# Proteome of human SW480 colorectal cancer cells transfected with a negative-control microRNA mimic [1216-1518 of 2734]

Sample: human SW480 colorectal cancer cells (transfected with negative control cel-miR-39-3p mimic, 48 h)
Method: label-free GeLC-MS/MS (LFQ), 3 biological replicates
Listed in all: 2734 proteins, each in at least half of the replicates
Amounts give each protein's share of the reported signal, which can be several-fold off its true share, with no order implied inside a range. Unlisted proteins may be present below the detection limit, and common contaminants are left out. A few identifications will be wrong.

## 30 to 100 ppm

| gene | protein |
| --- | --- |
| AAMP | Angio-associated migratory cell protein |
| ACACA/ACACB | Acetyl-CoA carboxylase 1 |
| ACO1 | Cytoplasmic aconitate hydratase |
| ACSL3 | Fatty acid CoA ligase Acsl3 |
| ADI1 | Acireductone dioxygenase |
| ADRM1 | Proteasomal ubiquitin receptor ADRM1 |
| ADSS2/ADSS1 | Adenylosuccinate synthetase isozyme 2 |
| AFAP1L2 | Actin filament-associated protein 1-like 2 |
| AHCYL1/AHCYL2 | S-adenosylhomocysteine hydrolase-like protein 1 |
| AIMP2 | Aminoacyl tRNA synthase complex-interacting multifunctional protein 2 |
| AK3 | GTP:AMP phosphotransferase AK3, mitochondrial |
| AKR7A2/AKR7L | Aflatoxin B1 aldehyde reductase member 2 |
| ALDH2/ALDH1A1 | Aldehyde dehydrogenase, mitochondrial |
| ANLN | Anillin |
| AP1B1 | AP-1 complex subunit beta-1 |
| AP2A1 | AP-2 complex subunit alpha-1 |
| AP3D1 | AP-3 complex subunit delta-1 |
| ARFGAP1 | ADP-ribosylation factor GTPase-activating protein 1 |
| ARL6IP1 | ADP-ribosylation factor-like protein 6-interacting protein 1 |
| ARPC5L | Actin-related protein 2/3 complex subunit 5-like protein |
| ATL2/ATL1 | Atlastin-2 |
| ATL3 | Atlastin-3 |
| ATP5MG | ATP synthase F(0) complex subunit g, mitochondrial |
| ATP6V1D | V-type proton ATPase subunit D |
| ATP6V1E1/ATP6V1E2 | V-type proton ATPase subunit E 1 |
| B2M | Beta-2-microglobulin |
| BAG3 | BAG family molecular chaperone regulator 3 |
| BANF1 | Barrier-to-autointegration factor |
| BLMH | Bleomycin hydrolase |
| BMS1 | Ribosome biogenesis protein BMS1 homolog |
| BYSL | Bystin |
| BZW2 | eIF5-mimic protein 1 |
| CAB39/CAB39L | Calcium-binding protein 39 |
| CALD1 | Caldesmon |
| CAPG | Macrophage-capping protein |
| CAPZA2 | F-actin-capping protein subunit alpha-2 |
| CBR3 | Carbonyl reductase [NADPH] 3 |
| CCAR1 | Cell division cycle and apoptosis regulator protein 1 |
| CCDC124 | Coiled-coil domain-containing protein 124 |
| CD2AP | CD2-associated protein |
| CDK11B/CDK11A | Cyclin-dependent kinase 11B |
| CELF1/CELF2 | CUGBP Elav-like family member 1 |
| CHMP2A | Charged multivesicular body protein 2a |
| CLIC4 | Chloride intracellular channel protein 4 |
| CLNS1A | Methylosome subunit pICln |
| CNOT1 | CCR4-NOT transcription complex subunit 1 |
| COASY | Bifunctional coenzyme A synthase |
| COLGALT1 | Procollagen galactosyltransferase 1 |
| COPS2 | COP9 signalosome complex subunit 2 |
| COPS3 | COP9 signalosome complex subunit 3 |
| COPS5 | COP9 signalosome complex subunit 5 |
| COPZ1 | Coatomer subunit zeta-1 |
| CORO1A | Coronin-1A |
| COX5A | Cytochrome c oxidase subunit 5A, mitochondrial |
| CPT1A | Carnitine O-palmitoyltransferase 1, liver isoform |
| CRK | Adapter molecule crk |
| CRNKL1 | Crooked neck-like protein 1 |
| CRTAP | Cartilage-associated protein |
| CSNK1A1/CSNK1A1L | Casein kinase I isoform alpha |
| CSRP1 | Cysteine and glycine-rich protein 1 |
| CSTF3 | Cleavage stimulation factor subunit 3 |
| CTBP1 | C-terminal-binding protein 1 |
| CXADR | Coxsackievirus and adenovirus receptor |
| CYB5R3 | NADH-cytochrome b5 reductase 3 |
| CYRIB/CYRIA | CYFIP-related Rac1 interactor B |
| DCPS | m7GpppX diphosphatase |
| DCTPP1 | dCTP pyrophosphatase 1 |
| DDX23 | Probable ATP-dependent RNA helicase DDX23 |
| DDX41 | Probable ATP-dependent RNA helicase DDX41 |
| DDX54 | ATP-dependent RNA helicase DDX54 |
| DHCR7 | 7-dehydrocholesterol reductase |
| DNAAF5 | Dynein axonemal assembly factor 5 |
| DNAJC2 | DnaJ homolog subfamily C member 2 |
| DNAJC3 | DnaJ homolog subfamily C member 3 |
| DNAJC9 | DnaJ homolog subfamily C member 9 |
| DNTTIP2 | Deoxynucleotidyltransferase terminal-interacting protein 2 |
| EDC4 | Enhancer of mRNA-decapping protein 4 |
| EEA1 | Early endosome antigen 1 |
| EEF1A2 | Elongation factor 1-alpha 2 |
| EIF2AK2 | Interferon-induced, double-stranded RNA-activated protein kinase |
| EIF2B2 | Translation initiation factor eIF2B subunit beta |
| EIF2B3 | Translation initiation factor eIF2B subunit gamma |
| EIF2B4 | Translation initiation factor eIF2B subunit delta |
| EMG1 | Ribosomal RNA small subunit methyltransferase NEP1 |
| EXOC4 | Exocyst complex component 4 |
| EXOSC6 | Exosome complex component MTR3 |
| FAM136A | Protein FAM136A |
| FHL2 | Four and a half LIM domains protein 2 |
| FKBP11 | Peptidyl-prolyl cis-trans isomerase FKBP11 |
| FTSJ3 | pre-rRNA 2'-O-ribose RNA methyltransferase FTSJ3 |
| GALE | UDP-glucose 4-epimerase |
| GAPVD1 | GTPase-activating protein and VPS9 domain-containing protein 1 |
| GAR1 | H/ACA ribonucleoprotein complex subunit 1 |
| GATAD2A | Transcriptional repressor p66-alpha |
| GATD3 | Glutamine amidotransferase-like class 1 domain-containing protein 3, mitochondrial |
| GET3 | ATPase GET3 |
| GFM1 | Elongation factor G, mitochondrial |
| GIPC1 | PDZ domain-containing protein GIPC1 |
| GNAI3 | Guanine nucleotide-binding protein G(i) subunit alpha-3 |
| GNAS/GNAL | Guanine nucleotide-binding protein G(s) subunit alpha isoforms short |
| GRB2 | Growth factor receptor-bound protein 2 |
| GTF2F1 | General transcription factor IIF subunit 1 |
| H1-10 | Histone H1.10 |
| HDHD5 | Haloacid dehalogenase-like hydrolase domain-containing 5 |
| HEATR1 | HEAT repeat-containing protein 1 |
| HELLS | Lymphoid-specific helicase |
| HEXB | Beta-hexosaminidase subunit beta |
| HGS | Hepatocyte growth factor-regulated tyrosine kinase substrate |
| HM13 | Signal peptide peptidase |
| HMBS | Porphobilinogen deaminase |
| HPDL | 4-hydroxyphenylpyruvate dioxygenase-like protein |
| HSPA4L | Heat shock 70 kDa protein 4L |
| HSPBP1 | Hsp70-binding protein 1 |
| HTATIP2 | Protein HTATIP2 |
| IFITM3/IFITM1/IFITM2 | Interferon-induced transmembrane protein 3 |
| IGF2BP3 | Insulin-like growth factor 2 mRNA-binding protein 3 |
| IK | Protein Red |
| IMPDH1 | Inosine-5'-monophosphate dehydrogenase 1 |
| ITPR3 | Inositol 1,4,5-trisphosphate-gated calcium channel ITPR3 |
| KIF11 | Kinesin-like protein KIF11 |
| KIF4A/KIF4B/KIF6 | Chromosome-associated kinesin KIF4A |
| KLC2 | Kinesin light chain 2 |
| KPNA3 | Importin subunit alpha-4 |
| KPNA6/KPNA5 | Importin subunit alpha-7 |
| LGALS3BP | Galectin-3-binding protein |
| LGALS8 | Galectin-8 |
| LIN7C/LIN7A/LIN7B | Protein lin-7 homolog C |
| LSR | Lipolysis-stimulated lipoprotein receptor |
| LUC7L3 | Luc7-like protein 3 |
| LYPLA1 | Acyl-protein thioesterase 1 |
| MACF1 | Microtubule-actin cross-linking factor 1, isoforms 1/2/3/4/5 |
| MAP4K5 | Mitogen-activated protein kinase kinase kinase kinase 5 |
| MCMBP | Mini-chromosome maintenance complex-binding protein |
| MCTS1 | Malignant T-cell-amplified sequence 1 |
| ME1 | NADP-dependent malic enzyme |
| MEPCE | 7SK snRNA methylphosphate capping enzyme |
| MESD | LRP chaperone MESD |
| METAP1 | Methionine aminopeptidase 1 |
| MIPEP | Mitochondrial intermediate peptidase |
| MISP | Mitotic interactor and substrate of PLK1 |
| MOB1A/MOB1B | MOB kinase activator 1A |
| MPHOSPH10 | U3 small nucleolar ribonucleoprotein protein MPP10 |
| MPZL2 | Myelin protein zero-like protein 2 |
| MRPL15 | Large ribosomal subunit protein uL15m |
| MRPL3 | Large ribosomal subunit protein uL3m |
| MRPS22 | Small ribosomal subunit protein mS22 |
| MRPS27 | Small ribosomal subunit protein mS27 |
| MRPS7 | Small ribosomal subunit protein uS7m |
| MRPS9 | Small ribosomal subunit protein uS9m |
| MSI2 | RNA-binding protein Musashi homolog 2 |
| MTAP | S-methyl-5'-thioadenosine phosphorylase |
| MTHFD1L | Monofunctional C1-tetrahydrofolate synthase, mitochondrial |
| MTHFD2 | Bifunctional methylenetetrahydrofolate dehydrogenase/cyclohydrolase, mitochondrial |
| MTPN | Myotrophin |
| NCAPG | Condensin complex subunit 3 |
| NCBP1 | Nuclear cap-binding protein subunit 1 |
| NCKAP1 | Nck-associated protein 1 |
| NCLN | BOS complex subunit NCLN |
| NCOA5 | Nuclear receptor coactivator 5 |
| NDUFAF2 | NADH dehydrogenase [ubiquinone] 1 alpha subcomplex assembly factor 2 |
| NDUFB10 | NADH dehydrogenase [ubiquinone] 1 beta subcomplex subunit 10 |
| NDUFB11 | NADH dehydrogenase [ubiquinone] 1 beta subcomplex subunit 11, mitochondrial |
| NDUFS2 | NADH dehydrogenase [ubiquinone] iron-sulfur protein 2, mitochondrial |
| NEDD8 | Ubiquitin-like protein NEDD8 |
| NLN | Neurolysin, mitochondrial |
| NOC4L | Nucleolar complex protein 4 homolog |
| NOMO1 | BOS complex subunit NOMO1 |
| NSDHL | Sterol-4-alpha-carboxylate 3-dehydrogenase, decarboxylating |
| NUDCD1 | NudC domain-containing protein 1 |
| NUFIP2 | FMR1-interacting protein NUFIP2 |
| NUP107 | Nuclear pore complex protein Nup107 |
| NUP153 | Nuclear pore complex protein Nup153 |
| NUTF2 | Nuclear transport factor 2 |
| NXF1 | Nuclear RNA export factor 1 |
| NXN | Nucleoredoxin |
| OCIAD1 | OCIA domain-containing protein 1 |
| OGA | Protein O-GlcNAcase |
| OGFR | Opioid growth factor receptor |
| OSBPL8/OSBPL5 | Oxysterol-binding protein-related protein 8 |
| P4HA2 | Prolyl 4-hydroxylase subunit alpha-2 |
| PABPN1/BCL2L2/PABPN1L | Polyadenylate-binding protein 2 |
| PALS2 | Protein PALS2 |
| PAPSS1 | Bifunctional 3'-phosphoadenosine 5'-phosphosulfate synthase 1 |
| PCM1 | Pericentriolar material 1 protein |
| PDCD10 | Programmed cell death protein 10 |
| PDE12 | 2',5'-phosphodiesterase 12 |
| PDHA1/PDHA2 | Pyruvate dehydrogenase E1 component subunit alpha, somatic form, mitochondrial |
| PDS5B | Sister chromatid cohesion protein PDS5 homolog B |
| PFDN6 | Prefoldin subunit 6 |
| PFKL | ATP-dependent 6-phosphofructokinase, liver type |
| PLAA | Phospholipase A-2-activating protein |
| PLOD3 | Multifunctional procollagen lysine hydroxylase and glycosyltransferase LH3 |
| PLPBP | Pyridoxal phosphate homeostasis protein |
| PLS1 | Plastin-1 |
| PNO1 | RNA-binding protein PNO1 |
| POLDIP3 | Polymerase delta-interacting protein 3 |
| POLR1C | DNA-directed RNA polymerases I and III subunit RPAC1 |
| POP1 | Ribonucleases P/MRP protein subunit POP1 |
| PPME1 | Protein phosphatase methylesterase 1 |
| PPP2R1B | Serine/threonine-protein phosphatase 2A 65 kDa regulatory subunit A beta isoform |
| PPP6C | Serine/threonine-protein phosphatase 6 catalytic subunit |
| PRKAR1A | cAMP-dependent protein kinase type I-alpha regulatory subunit |
| PRPF3 | U4/U6 small nuclear ribonucleoprotein Prp3 |
| PRPS2 | Ribose-phosphate pyrophosphokinase 2 |
| PRPSAP2 | Phosphoribosyl pyrophosphate synthase-associated protein 2 |
| PRRC2A | Protein PRRC2A |
| PSAP | Prosaposin |
| PSMD9 | 26S proteasome non-ATPase regulatory subunit 9 |
| PSMG2 | Proteasome assembly chaperone 2 |
| PTPA | Serine/threonine-protein phosphatase 2A activator |
| PTTG1IP | Pituitary tumor-transforming gene 1 protein-interacting protein |
| PYCR2 | Pyrroline-5-carboxylate reductase 2 |
| QDPR | Dihydropteridine reductase |
| RAVER1 | Ribonucleoprotein PTB-binding 1 |
| RBM10 | RNA-binding protein 10 |
| RBM17 | Splicing factor 45 |
| RBM22 | Pre-mRNA-splicing factor RBM22 |
| RBM8A | RNA-binding protein 8A |
| RFC2 | Replication factor C subunit 2 |
| RFC3 | Replication factor C subunit 3 |
| RFC4 | Replication factor C subunit 4 |
| RFC5 | Replication factor C subunit 5 |
| RPA2 | Replication protein A 32 kDa subunit |
| RPF2 | Ribosome production factor 2 homolog |
| RPL36AL/RPL36A | Ribosomal protein eL42-like |
| RPLP1 | Large ribosomal subunit protein P1 |
| RPRD1B | Regulation of nuclear pre-mRNA domain-containing protein 1B |
| RPS6KA1/RPS6KA2 | Ribosomal protein S6 kinase alpha-1 |
| RRP1 | Ribosomal RNA processing protein 1 homolog A |
| SARG | Specifically androgen-regulated gene protein |
| SCAMP3 | Secretory carrier-associated membrane protein 3 |
| SCO1 | Protein SCO1 homolog, mitochondrial |
| SCRIB | Protein scribble homolog |
| SDCBP | Syntenin-1 |
| SEC23B | Protein transport protein Sec23B |
| SEC23IP | SEC23-interacting protein |
| SEH1L | Nucleoporin SEH1 |
| SF3A2 | Splicing factor 3A subunit 2 |
| SH3GL1/SH3GL2 | Endophilin-A2 |
| SKIC8 | Superkiller complex protein 8 |
| SLK | STE20-like serine/threonine-protein kinase |
| SLTM | SAFB-like transcription modulator |
| SNX1 | Sorting nexin-1 |
| SNX12 | Sorting nexin-12 |
| SNX6 | Sorting nexin-6 |
| SNX9 | Sorting nexin-9 |
| SORBS1 | Sorbin and SH3 domain-containing protein 1 |
| SPAG9/MAPK8IP3 | C-Jun-amino-terminal kinase-interacting protein 4 |
| SPCS2 | Signal peptidase complex subunit 2 |
| SPR | Sepiapterin reductase |
| SRPK1/SRPK3 | SRSF protein kinase 1 |
| SRRM1 | Serine/arginine repetitive matrix protein 1 |
| STT3A | Dolichyl-diphosphooligosaccharide--protein glycosyltransferase subunit STT3A |
| STT3B | Dolichyl-diphosphooligosaccharide--protein glycosyltransferase subunit STT3B |
| STUB1 | E3 ubiquitin-protein ligase CHIP |
| STX7 | Syntaxin-7 |
| SUCLG2 | Succinate--CoA ligase [GDP-forming] subunit beta, mitochondrial |
| SYMPK | Symplekin |
| TAF15 | TATA-binding protein-associated factor 2N |
| TAX1BP1 | Tax1-binding protein 1 |
| TBL3 | Transducin beta-like protein 3 |
| TICAM2/TMED7 | TIR domain-containing adapter molecule 2 |
| TIMM44 | Mitochondrial import inner membrane translocase subunit TIM44 |
| TIMM50 | Mitochondrial import inner membrane translocase subunit TIM50 |
| TKFC | Triokinase/FMN cyclase |
| TM9SF4 | Transmembrane 9 superfamily member 4 |
| TMEM33 | Transmembrane protein 33 |
| TMEM43 | Transmembrane protein 43 |
| TNKS1BP1 | 182 kDa tankyrase-1-binding protein |
| TNPO3 | Transportin-3 |
| TOMM22 | Mitochondrial import receptor subunit TOM22 homolog |
| TOR1AIP1 | Torsin-1A-interacting protein 1 |
| TOR1AIP2 | Torsin-1A-interacting protein 2 |
| TPP1 | Tripeptidyl-peptidase 1 |
| TRA2A | Transformer-2 protein homolog alpha |
| TRPV2 | Transient receptor potential cation channel subfamily V member 2 |
| TST | Thiosulfate sulfurtransferase |
| TUBA4A | Tubulin alpha-4A chain |
| TUBB2A | Tubulin beta-2A chain |
| TUBG1/TUBG2 | Tubulin gamma-1 chain |
| TXNDC9 | Thioredoxin domain-containing protein 9 |
| UBQLN1 | Ubiquilin-1 |
| UBTF | Nucleolar transcription factor 1 |
| UCHL5 | Ubiquitin carboxyl-terminal hydrolase isozyme L5 |
| UFD1 | Ubiquitin recognition factor in ER-associated degradation protein 1 |
| UQCRFS1/UQCRFS1P1 | Cytochrome b-c1 complex subunit Rieske, mitochondrial |
| USP39 | Ubiquitin carboxyl-terminal hydrolase 39 |
| VBP1 | Prefoldin subunit 3 |
| WBP11 | WW domain-binding protein 11 |
| WDR12 | Ribosome biogenesis protein WDR12 |
| WDR3 | WD repeat-containing protein 3 |
| WDR36 | WD repeat-containing protein 36 |
| WDR5 | WD repeat-containing protein 5 |
| WDR77 | Methylosome protein WDR77 |
| WFS1 | Wolframin |
| YAP1 | Transcriptional coactivator YAP1 |
| YKT6 | Synaptobrevin homolog YKT6 |
| YTHDF3 | YTH domain-containing family protein 3 |
| ZAP70 | Tyrosine-protein kinase ZAP-70 |
| ZC3H14 | Zinc finger CCCH domain-containing protein 14 |
| ZFR | Zinc finger RNA-binding protein |
| ZNF326 | DBIRD complex subunit ZNF326 |
| ZNRD2 | Protein ZNRD2 |